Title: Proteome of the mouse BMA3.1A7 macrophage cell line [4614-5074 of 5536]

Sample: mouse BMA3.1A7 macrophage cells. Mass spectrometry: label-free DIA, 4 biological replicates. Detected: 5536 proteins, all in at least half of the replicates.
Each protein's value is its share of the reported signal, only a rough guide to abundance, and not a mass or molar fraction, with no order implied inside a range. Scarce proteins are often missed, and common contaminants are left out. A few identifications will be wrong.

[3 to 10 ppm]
* Abcg2
* Acss2
* Actbl2
* Actr10
* Aftph
* Ankle2
* Ap3s2
* Arhgap10
* Arhgap11a
* Arhgap22
* Arid1b
* Arl14ep
* Arsa
* Asb2
* Atad5
* Atg2a
* Atg2b
* Atpaf2
* B4galt7
* Baiap2
* Bcl2l11
* Bicra
* Bnip3l
* Brd8
* Brd9
* Brpf1
* Caap1
* Caskin2
* Ccdc92
* Ccl2
* Cdc27
* Cdca3
* Cerk
* Cfap36
* Chchd1
* Cisd3
* Clcn3
* Clcn4/Clcn5
* Clptm1l
* Cnot8
* Cnpy4
* Commd4
* Coq5
* Ctbs
* Dapk3
* Dcaf11
* Ddx55
* Dennd1a
* Dennd6a
* Edem3
* Eef1akmt1
* Eef2kmt
* Eml3
* Ercc4
* Espl1
* Evi2a
* Exoc6
* Fam117b
* Fbxo7
* Fcsk
* Fignl1
* Flcn
* Gdap2
* Gkap1
* Glipr1
* Golga4
* Golga7
* Gon4l
* Gpat4
* Gpn1
* Gtf2h3
* Guf1
* Heatr5a
* Hif1an
* Hkdc1
* Hook1
* Ibtk
* Il16
* Ipo13
* Irf8
* Itm2b
* Jade3
* Kansl3
* Kat2a
* Kbtbd11
* Kdm3a
* Kif23
* Kif3b
* Kif7
* Kmt2d
* Lacc1
* Lin54
* Lipa
* Llgl1
* Lysmd1
* Malt1
* Map3k2
* Map3k4
* Mau2
* Mcfd2
* Med12
* Med16
* Mettl6
* Milr1
* Mindy1
* Mitd1
* Mmab
* Mphosph8
* Mrtfa
* Mtcl2
* Mthfs
* Mtmr12
* Mtrf1l
* Myof
* Nab1
* Naf1
* Naip6/Naip2
* Nckap5l
* Ncoa2
* Ndufaf5
* Nepro
* Nlrx1
* Nmt2
* Nrde2
* Nrm
* Nt5c3a
* Nudt16
* Nudt3
* Nuf2
* Orc5
* P10404 – MLV-related proviral Env polyprotein
* P3h1
* Pank3
* Pask
* Pdss1
* Pdzd8
* Pex1
* Pex11b
* Pex5
* Pfkfb4
* Phf19
* Pias4
* Piezo1
* Pik3r6
* Pkn2
* Pmm1
* Pms2
* Pnpla2
* Pole2
* Polr3g
* Polrmt
* Pomp
* Ppp2r2d
* Prkab1
* Prkcb
* Prorp
* Psme4
* Ptcd2
* Pter
* Q8WUR0 – Protein C19orf12 homolog
* Q91WE4 – UPF0729 protein C18orf32 homolog
* Qsox2
* Rab22a
* Rasa4
* Rc3h1
* Relb
* Relch
* Retsat
* Rimoc1
* Rnaset2a/Rnaset2b
* Romo1
* Rrad
* Rtn4ip1
* Rufy1
* Rxra/Rxrb
* Sash1
* Selenoo
* Selenos
* Serinc1
* Sgk3
* Sh2b3
* Slc12a4
* Slc25a17
* Slc25a25
* Slc44a1
* Snrnp27
* Sorl1
* Spg11
* Sppl2a
* St3gal5
* Stk38l
* Stn1
* Stx18
* Syvn1
* Tacc2
* Taf3
* Tap2
* Tatdn1
* Tax1bp3
* Tbl1x
* Tfb1m
* Tm7sf3
* Tmem135
* Tmem237
* Tmem41a
* Tnks1bp1
* Tprkb
* Traf2
* Trio
* Trip4
* Trpm7
* Trps1
* Tsen34
* Ttc7a
* Ttk
* Ttpal
* Ttyh2
* Tut7
* Tyw5
* Ubash3b
* Uhrf2
* Usp30
* Vps72
* Wdr11
* Whr1
* Wwox
* Yipf6
* Zbtb11
* Zc3h3
* Znf219
* Znf280d
* Znf330
* Znf48

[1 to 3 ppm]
* Aasdhppt
* Acad10
* Acap1
* Aebp2
* Ago1
* Aida
* Aldh6a1
* Aldh7a1
* Alkbh7
* Ambra1
* Angel2
* Ankrd49
* Apobec1
* Arfip2
* Arhgap18
* Arnt
* Asf1a
* Asxl2
* Atf6
* Atg13
* Atm
* Atp7a
* Atp9b
* Atrip
* Axin1
* Bcl9
* Bicral
* Bin3
* Bnip2
* Bnip3
* Borcs5
* Brpf3
* Bst2
* Camlg
* Camsap2
* Card11
* Cars2
* Ccdc88a
* Ccnl1
* Ccnl2
* Cd47
* Cdan1
* Cdk5rap1
* Cfap418
* Chfr
* Cnot7
* Cr1l
* Crtc3
* Csnk1g3
* Cyld
* Dcp1b
* Dcxr
* Dennd1b
* Deptor
* Dock5
* Dpp8
* Drosha
* DSCC1
* Dst
* Dtd2
* Dus1l
* Dus2
* Dusp11
* Dyrk1a
* Efr3a
* Ess2
* Evl
* Extl2
* F11r
* Fam118a
* Fam185a
* Fastkd2
* Fbxo22
* Fgd4
* Fn3krp
* Fndc3a
* Focad
* Foxp4
* Gde1
* Gmeb1
* Gpam
* Gstt3
* Gtf2h1
* Gtpbp10
* Gvin1
* Gzf1
* Haus2
* Helz
* Hemk2
* Herc2
* Hgsnat
* Hpgds
* Ints6l
* Ints8
* Irak2
* Itfg2
* Itgb7
* Kat6a
* Kat8
* Kcnn4
* Kif14
* Kif16b
* Klc4
* Kmt2a
* Ldlrap1
* Lrrc41
* Maged1
* Map3k1
* Med11
* Med23
* Med30
* Melk
* Mettl15
* Mgme1
* Mindy2
* Mios
* Mospd2
* Mtfp1
* Mybl2
* N4bp1
* Ncoa6
* Ndel1
* Nek4
* Nfx1
* Nkiras2
* Nrros
* Obi1
* Ogfod3
* Osbpl11
* Osbpl3
* Parp4
* Parp9
* Paxip1
* Pdcl
* Pde4dip
* Pdzd11
* Phka2
* Pml
* Pnpla6
* Polr3e
* Pptc7
* Prcp
* Prkag1
* Prkd2
* Prkx
* Prpf40b
* Prr12
* Ptcd1
* Ptges2
* Ptp4a2/Ptp4a1
* Ptpn9
* Ptprj
* Pusl1
* Q9D7E4 – UPF0449 protein C19orf25 homolog
* Rai1
* Rai14
* Ranbp9
* Rasal1
* Rbm15b
* Rbsn
* Reep3
* Rere
* Rfx5
* Rgs3
* Rhbdf2
* Rigi
* Rin1
* Rnf31
* Sbno2
* Sephs2
* Sesn2
* Setd7
* Sharpin
* Sirt5
* Slc25a15
* Slc25a30
* Slc25a51
* Smad2
* Smg6
* Smyd2
* Snupn
* Sowahc
* Spdl1
* Specc1l
* Spg7
* Ssh2
* St14
* Stard4
* Stk11ip
* Stx3
* Tab1
* Tada3
* Taf1
* Tbc1d1
* Tbcel
* Tgif1
* Tlk1
* Tmco6
* Tmed8
* Tmem131
* Tmem201
* Tnfaip2
* Topbp1
* Tor1a
* Tprn
* Tpst2
* Trafd1
* Trappc6a
* Trappc6b
* Trmo
* Ubp1
* Ubr3
* Ubtd1
* Ubxn2b
* Uckl1
* Usp34
* Uxt
* Vps8
* Xpa
* Xpo6
* Zbed3
* Znf148
* Znf263
* Znf318
* Znf609
* Znf668
* Znf710
* Znf787